Urinary metabolites in healthy men (Homo sapiens) taking oral metformin

Healthy adult men took oral metformin at 1000 mg twice daily, and their urine was compared with their own urine without the drug by GC-TOF mass spectrometry. Metformin is a first-line biguanide drug for type 2 diabetes that lowers hepatic glucose output. It also reshapes the gut microbiota, which may contribute to its glucose-lowering effect.

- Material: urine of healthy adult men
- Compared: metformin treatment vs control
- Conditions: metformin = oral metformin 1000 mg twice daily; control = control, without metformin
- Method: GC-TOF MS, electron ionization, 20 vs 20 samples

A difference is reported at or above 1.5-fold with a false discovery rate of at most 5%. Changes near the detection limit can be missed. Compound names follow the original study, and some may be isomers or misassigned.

Of 25 compounds compared, 2 were higher and 7 lower in “metformin” than in “control”.

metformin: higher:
molecule,fold_change,same_direction_in
Hippuric acid,5.9x,19/20
Hypoxanthine,2.2x,18/20

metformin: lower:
molecule,fold_change,same_direction_in
Galactose,6.6x,20/20
Lactic acid,2x,16/20
Threonine,1.8x,18/20
Glyceric acid,1.6x,19/20
Serine,1.6x,17/20
Glycine,1.5x,17/20
3-Hydroxyisobutyric acid,1.5x,16/20

Hippuric acid, which is formed from benzoate produced by gut microbes from dietary polyphenols, rises most strongly. This fits a microbiome-mediated effect of the drug, though diet can also influence it. Several amino acids, including glycine, serine and threonine, are lower with metformin.